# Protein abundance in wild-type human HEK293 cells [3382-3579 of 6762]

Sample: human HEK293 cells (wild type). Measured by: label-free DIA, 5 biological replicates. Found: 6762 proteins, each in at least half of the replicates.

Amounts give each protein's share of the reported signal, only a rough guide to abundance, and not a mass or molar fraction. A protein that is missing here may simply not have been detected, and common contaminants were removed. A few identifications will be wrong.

- FAM241B – Protein FAM241B [Q96D05]: 38 ppm
- ENPP1 – Ectonucleotide pyrophosphatase/phosphodiesterase family member 1 [P22413]: 38 ppm
- AURKA – Aurora kinase A [O14965]: 38 ppm
- MNAT1 – CDK-activating kinase assembly factor MAT1 [P51948]: 38 ppm
- DAGLB – Diacylglycerol lipase-beta [Q8NCG7]: 38 ppm
- RANBP9 – Ran-binding protein 9 [Q96S59]: 38 ppm
- CAMSAP3 – Calmodulin-regulated spectrin-associated protein 3 [Q9P1Y5]: 38 ppm
- ARG2 – Arginase-2, mitochondrial [P78540]: 38 ppm
- RFC1 – Replication factor C subunit 1 [P35251]: 38 ppm
- HEATR3 – HEAT repeat-containing protein 3 [Q7Z4Q2]: 38 ppm
- GGA1 – ADP-ribosylation factor-binding protein GGA1 [Q9UJY5]: 38 ppm
- SLC25A22 – Mitochondrial glutamate carrier 1 [Q9H936]: 38 ppm
- MRPS33 – Small ribosomal subunit protein mS33 [Q9Y291]: 38 ppm
- HINT3 – Adenosine 5'-monophosphoramidase HINT3 [Q9NQE9]: 38 ppm
- RBM33 – RNA-binding protein 33 [Q96EV2]: 38 ppm
- PTPN13 – Tyrosine-protein phosphatase non-receptor type 13 [Q12923]: 38 ppm
- NCAPG2 – Condensin-2 complex subunit G2 [Q86XI2]: 38 ppm
- GDPD1 – Lysophospholipase D GDPD1 [Q8N9F7]: 38 ppm
- MPRIP – Myosin phosphatase Rho-interacting protein [Q6WCQ1]: 38 ppm
- ITPR2 – Inositol 1,4,5-trisphosphate-gated calcium channel ITPR2 [Q14571]: 38 ppm
- FLAD1 – FAD synthase [Q8NFF5]: 38 ppm
- OTUD5 – OTU domain-containing protein 5 [Q96G74]: 38 ppm
- POLR3A – DNA-directed RNA polymerase III subunit RPC1 [O14802]: 38 ppm
- GCLC – Glutamate--cysteine ligase catalytic subunit [P48506]: 38 ppm
- EMC9 – ER membrane protein complex subunit 9 [Q9Y3B6]: 38 ppm
- ENTR1 – Endosome-associated-trafficking regulator 1 [Q96C92]: 38 ppm
- ATAD2 – ATPase family AAA domain-containing protein 2 [Q6PL18]: 38 ppm
- SLC38A2 – Sodium-coupled neutral amino acid symporter 2 [Q96QD8]: 38 ppm
- SEPTIN6 – Septin-6 [Q14141]: 38 ppm
- TRIM4 – E3 ubiquitin-protein ligase TRIM4 [Q9C037]: 38 ppm
- GRPEL2 – GrpE protein homolog 2, mitochondrial [Q8TAA5]: 38 ppm
- MINDY3 – Ubiquitin carboxyl-terminal hydrolase MINDY-3 [Q9H8M7]: 38 ppm
- PEX3 – Peroxisomal biogenesis factor 3 [P56589]: 38 ppm
- ALG11 – GDP-Man:Man(3)GlcNAc(2)-PP-Dol alpha-1,2-mannosyltransferase [Q2TAA5]: 38 ppm
- GLE1 – mRNA export factor GLE1 [Q53GS7]: 38 ppm
- KDSR – 3-ketodihydrosphingosine reductase [Q06136]: 38 ppm
- CCDC50 – Coiled-coil domain-containing protein 50 [Q8IVM0]: 38 ppm
- LDB1 – LIM domain-binding protein 1 [Q86U70]: 38 ppm
- MECR – Enoyl-[acyl-carrier-protein] reductase, mitochondrial [Q9BV79]: 38 ppm
- KIF21A – Kinesin-like protein KIF21A [Q7Z4S6]: 38 ppm
- DHRS4 – Dehydrogenase/reductase SDR family member 4 [Q9BTZ2]: 38 ppm
- GCAT – 2-amino-3-ketobutyrate coenzyme A ligase, mitochondrial [O75600]: 38 ppm
- UBE2R2 – Ubiquitin-conjugating enzyme E2 R2 [Q712K3]: 38 ppm
- CCDC97 – Coiled-coil domain-containing protein 97 [Q96F63]: 38 ppm
- BAG3 – BAG family molecular chaperone regulator 3 [O95817]: 38 ppm
- MECP2 – Methyl-CpG-binding protein 2 [P51608]: 38 ppm
- TOX4 – TOX high mobility group box family member 4 [O94842]: 38 ppm
- NAGK – N-acetyl-D-glucosamine kinase [Q9UJ70]: 38 ppm
- ABCB1 – ATP-dependent translocase ABCB1 [P08183]: 38 ppm
- DICER1 – Endoribonuclease Dicer [Q9UPY3]: 38 ppm
- TCF20 – Transcription factor 20 [Q9UGU0]: 38 ppm
- ZNF711 – Zinc finger protein 711 [Q9Y462]: 38 ppm
- CTU1 – Cytoplasmic tRNA 2-thiolation protein 1 [Q7Z7A3]: 38 ppm
- SNRNP27 – U4/U6.U5 small nuclear ribonucleoprotein 27 kDa protein [Q8WVK2]: 37 ppm
- PALM2AKAP2 – PALM2-AKAP2 fusion protein [Q9Y2D5]: 37 ppm
- WIPF1 – WAS/WASL-interacting protein family member 1 [O43516]: 37 ppm
- MAOA – Amine oxidase [flavin-containing] A [P21397]: 37 ppm
- ARHGAP35 – Rho GTPase-activating protein 35 [Q9NRY4]: 37 ppm
- FAM120A – Constitutive coactivator of PPAR-gamma-like protein 1 [Q9NZB2]: 37 ppm
- EFNB1 – Ephrin-B1 [P98172]: 37 ppm
- GOLIM4 – Golgi integral membrane protein 4 [O00461]: 37 ppm
- RRAGC – Ras-related GTP-binding protein C [Q9HB90]: 37 ppm
- GLDC – Glycine dehydrogenase (decarboxylating), mitochondrial [P23378]: 37 ppm
- CBX8 – Chromobox protein homolog 8 [Q9HC52]: 37 ppm
- VPS37B – Vacuolar protein sorting-associated protein 37B [Q9H9H4]: 37 ppm
- NUDT1 – Oxidized purine nucleoside triphosphate hydrolase [P36639]: 37 ppm
- TMEM41A – Transmembrane protein 41A [Q96HV5]: 37 ppm
- NDC80 – Kinetochore protein NDC80 homolog [O14777]: 37 ppm
- FSAF1 – 40S small subunit processome assembly factor 1 [Q8NDD1]: 37 ppm
- MYH14 – Myosin-14 [Q7Z406]: 37 ppm
- CRBN – Protein cereblon [Q96SW2]: 37 ppm
- ZNF592 – Zinc finger protein 592 [Q92610]: 37 ppm
- CUL5 – Cullin-5 [Q93034]: 37 ppm
- SLC35B2 – Adenosine 3'-phospho 5'-phosphosulfate transporter 1 [Q8TB61]: 37 ppm
- CXXC1 – CXXC-type zinc finger protein 1 [Q9P0U4]: 37 ppm
- CDK12 – Cyclin-dependent kinase 12 [Q9NYV4]: 37 ppm
- PHC1 – Polyhomeotic-like protein 1 [P78364]: 37 ppm
- JUN – Transcription factor Jun [P05412]: 37 ppm
- NUMB – Protein numb homolog [P49757]: 37 ppm
- GINS1 – DNA replication complex GINS protein PSF1 [Q14691]: 37 ppm
- MVB12A – Multivesicular body subunit 12A [Q96EY5]: 37 ppm
- KNOP1 – Lysine-rich nucleolar protein 1 [Q1ED39]: 37 ppm
- GOLGA3 – Golgin subfamily A member 3 [Q08378]: 37 ppm
- MED29 – Mediator of RNA polymerase II transcription subunit 29 [Q9NX70]: 37 ppm
- CHD8 – Chromodomain-helicase-DNA-binding protein 8 [Q9HCK8]: 37 ppm
- RBM5 – RNA-binding protein 5 [P52756]: 37 ppm
- ZC3H4 – Zinc finger CCCH domain-containing protein 4 [Q9UPT8]: 37 ppm
- RIOK2 – Serine/threonine-protein kinase RIO2 [Q9BVS4]: 37 ppm
- GFUS – GDP-L-fucose synthase [Q13630]: 37 ppm
- VPS26B – Vacuolar protein sorting-associated protein 26B [Q4G0F5]: 37 ppm
- ZMYM2 – Zinc finger MYM-type protein 2 [Q9UBW7]: 37 ppm
- EIF4E2 – Eukaryotic translation initiation factor 4E type 2 [O60573]: 37 ppm
- POU2F1 – POU domain, class 2, transcription factor 1 [P14859]: 37 ppm
- MED25 – Mediator of RNA polymerase II transcription subunit 25 [Q71SY5]: 37 ppm
- COMMD2 – COMM domain-containing protein 2 [Q86X83]: 37 ppm
- TMEM214 – Transmembrane protein 214 [Q6NUQ4]: 37 ppm
- CUL4A – Cullin-4A [Q13619]: 37 ppm
- CAV1 – Caveolin-1 [Q03135]: 37 ppm
- PRCC – Proline-rich protein PRCC [Q92733]: 37 ppm
- DNAJC3 – DnaJ homolog subfamily C member 3 [Q13217]: 37 ppm
- RAB12 – Ras-related protein Rab-12 [Q6IQ22]: 37 ppm
- JAGN1 – Protein jagunal homolog 1 [Q8N5M9]: 37 ppm
- ARFGAP3 – ADP-ribosylation factor GTPase-activating protein 3 [Q9NP61]: 37 ppm
- ABCF3 – ATP-binding cassette sub-family F member 3 [Q9NUQ8]: 37 ppm
- CLK3 – Dual specificity protein kinase CLK3 [P49761]: 37 ppm
- COMTD1 – Catechol O-methyltransferase domain-containing protein 1 [Q86VU5]: 37 ppm
- ARFIP1 – Arfaptin-1 [P53367]: 37 ppm
- DHRS3 – Short-chain dehydrogenase/reductase 3 [O75911]: 37 ppm
- BNIP1 – Vesicle transport protein SEC20 [Q12981]: 37 ppm
- ATG3 – Ubiquitin-like-conjugating enzyme ATG3 [Q9NT62]: 37 ppm
- HMGN5 – High mobility group nucleosome-binding domain-containing protein 5 [P82970]: 37 ppm
- ZDHHC5 – Palmitoyltransferase ZDHHC5 [Q9C0B5]: 37 ppm
- HSD17B8 – (3R)-3-hydroxyacyl-CoA dehydrogenase [Q92506]: 36 ppm
- PATL1 – Protein PAT1 homolog 1 [Q86TB9]: 36 ppm
- GCFC2 – Intron Large complex component GCFC2 [P16383]: 36 ppm
- CNOT7 – CCR4-NOT transcription complex subunit 7 [Q9UIV1]: 36 ppm
- NSD2 – Histone-lysine N-methyltransferase NSD2 [O96028]: 36 ppm
- C1orf122 – Uncharacterized protein C1orf122 [Q6ZSJ8]: 36 ppm
- CXADR – Coxsackievirus and adenovirus receptor [P78310]: 36 ppm
- FYCO1 – FYVE and coiled-coil domain-containing protein 1 [Q9BQS8]: 36 ppm
- KIAA1671 – Uncharacterized protein KIAA1671 [Q9BY89]: 36 ppm
- FYN – Tyrosine-protein kinase Fyn [P06241]: 36 ppm
- MYCBP2 – E3 ubiquitin-protein ligase MYCBP2 [O75592]: 36 ppm
- SKA3 – Spindle and kinetochore-associated protein 3 [Q8IX90]: 36 ppm
- QPCTL – Glutaminyl-peptide cyclotransferase-like protein [Q9NXS2]: 36 ppm
- CCNT1 – Cyclin-T1 [O60563]: 36 ppm
- MGME1 – Mitochondrial genome maintenance exonuclease 1 [Q9BQP7]: 36 ppm
- DHX57 – Putative ATP-dependent RNA helicase DHX57 [Q6P158]: 36 ppm
- WLS – Protein wntless homolog [Q5T9L3]: 36 ppm
- RPAP1 – RNA polymerase II-associated protein 1 [Q9BWH6]: 36 ppm
- RND3 – Rho-related GTP-binding protein RhoE [P61587]: 36 ppm, detected in 4 of 5
- PSEN1 – Presenilin-1 [P49768]: 36 ppm
- TIMMDC1 – Complex I assembly factor TIMMDC1, mitochondrial [Q9NPL8]: 36 ppm
- MARK3 – MAP/microtubule affinity-regulating kinase 3 [P27448]: 36 ppm
- EIF2D – Eukaryotic translation initiation factor 2D [P41214]: 36 ppm
- ZNF24 – Zinc finger protein 24 [P17028]: 36 ppm
- MBOAT7 – Membrane-bound acylglycerophosphatidylinositol O-acyltransferase MBOAT7 [Q96N66]: 36 ppm
- MRPL35 – Large ribosomal subunit protein bL35m [Q9NZE8]: 36 ppm
- CEP170 – Centrosomal protein of 170 kDa [Q5SW79]: 36 ppm
- DENND10 – DENN domain-containing protein 10 [Q8TCE6]: 36 ppm
- SDAD1 – Protein SDA1 homolog [Q9NVU7]: 36 ppm
- MIOS – GATOR2 complex protein MIOS [Q9NXC5]: 36 ppm
- MAP2K4 – Dual specificity mitogen-activated protein kinase kinase 4 [P45985]: 36 ppm
- STEEP1 – STING ER exit protein [Q9H5V9]: 36 ppm
- ATXN2 – Ataxin-2 [Q99700]: 36 ppm
- MED26 – Mediator of RNA polymerase II transcription subunit 26 [O95402]: 36 ppm
- MICALL1 – MICAL-like protein 1 [Q8N3F8]: 36 ppm
- SLC25A19 – Mitochondrial thiamine pyrophosphate carrier [Q9HC21]: 36 ppm
- SLC30A1 – Proton-coupled zinc antiporter SLC30A1 [Q9Y6M5]: 36 ppm
- QRICH1 – Transcriptional regulator QRICH1 [Q2TAL8]: 36 ppm
- BICD2 – Protein bicaudal D homolog 2 [Q8TD16]: 36 ppm
- OCIAD2 – OCIA domain-containing protein 2 [Q56VL3]: 36 ppm
- PAWR – PRKC apoptosis WT1 regulator protein [Q96IZ0]: 36 ppm
- RPTOR – Regulatory-associated protein of mTOR [Q8N122]: 36 ppm
- KAT6A – Histone acetyltransferase KAT6A [Q92794]: 36 ppm
- DCP1A – mRNA-decapping enzyme 1A [Q9NPI6]: 36 ppm
- PKN1 – Serine/threonine-protein kinase N1 [Q16512]: 36 ppm
- FDX2 – Ferredoxin-2, mitochondrial [Q6P4F2]: 36 ppm
- SAP30 – Histone deacetylase complex subunit SAP30 [O75446]: 36 ppm
- RARS2 – Probable arginine--tRNA ligase, mitochondrial [Q5T160]: 36 ppm
- NELFB – Negative elongation factor B [Q8WX92]: 36 ppm
- MTARC1 – Mitochondrial amidoxime-reducing component 1 [Q5VT66]: 36 ppm
- PEX5 – Peroxisomal targeting signal 1 receptor [P50542]: 36 ppm
- STAM – Signal transducing adapter molecule 1 [Q92783]: 36 ppm
- NT5C2 – Cytosolic purine 5'-nucleotidase [P49902]: 36 ppm
- SNUPN – Snurportin-1 [O95149]: 36 ppm
- RAD51AP1 – RAD51-associated protein 1 [Q96B01]: 36 ppm
- UBAP2 – Ubiquitin-associated protein 2 [Q5T6F2]: 36 ppm
- IPO11 – Importin-11 [Q9UI26]: 36 ppm
- MAPKAP1 – Target of rapamycin complex 2 subunit MAPKAP1 [Q9BPZ7]: 35 ppm, detected in 4 of 5
- BABAM1 – BRISC and BRCA1-A complex member 1 [Q9NWV8]: 35 ppm
- SPAG5 – Sperm-associated antigen 5 [Q96R06]: 35 ppm
- ABHD11 – sn-1-specific diacylglycerol lipase ABHD11 [Q8NFV4]: 35 ppm
- ADD2 – Beta-adducin [P35612]: 35 ppm
- ZSWIM8 – Zinc finger SWIM domain-containing protein 8 [A7E2V4]: 35 ppm
- L2HGDH – L-2-hydroxyglutarate dehydrogenase, mitochondrial [Q9H9P8]: 35 ppm
- NFU1 – NFU1 iron-sulfur cluster scaffold homolog, mitochondrial [Q9UMS0]: 35 ppm
- ZCCHC3 – Zinc finger CCHC domain-containing protein 3 [Q9NUD5]: 35 ppm
- TTC38 – Tetratricopeptide repeat protein 38 [Q5R3I4]: 35 ppm
- COL6A1 – Collagen alpha-1(VI) chain [P12109]: 35 ppm
- VPS72 – Vacuolar protein sorting-associated protein 72 homolog [Q15906]: 35 ppm
- ATOX1 – Copper transport protein ATOX1 [O00244]: 35 ppm
- RTF2 – Replication termination factor 2 [Q9BY42]: 35 ppm
- MPHOSPH8 – M-phase phosphoprotein 8 [Q99549]: 35 ppm
- ITCH – E3 ubiquitin-protein ligase Itchy homolog [Q96J02]: 35 ppm
- RPIA – Ribose-5-phosphate isomerase [P49247]: 35 ppm
- RBMS1 – RNA-binding motif, single-stranded-interacting protein 1 [P29558]: 35 ppm
- KIF14 – Kinesin-like protein KIF14 [Q15058]: 35 ppm
- URB2 – Unhealthy ribosome biogenesis protein 2 homolog [Q14146]: 35 ppm
- VPS52 – Vacuolar protein sorting-associated protein 52 homolog [Q8N1B4]: 35 ppm
- CENPH – Centromere protein H [Q9H3R5]: 35 ppm
- SLC44A1 – Choline transporter-like protein 1 [Q8WWI5]: 35 ppm
- PEA15 – Astrocytic phosphoprotein PEA-15 [Q15121]: 35 ppm
- ANKRD54 – Ankyrin repeat domain-containing protein 54 [Q6NXT1]: 35 ppm
- ACADS – Short-chain specific acyl-CoA dehydrogenase, mitochondrial [P16219]: 35 ppm
- DDB2 – DNA damage-binding protein 2 [Q92466]: 35 ppm
- GPATCH1 – G patch domain-containing protein 1 [Q9BRR8]: 35 ppm
- CNOT11 – CCR4-NOT transcription complex subunit 11 [Q9UKZ1]: 35 ppm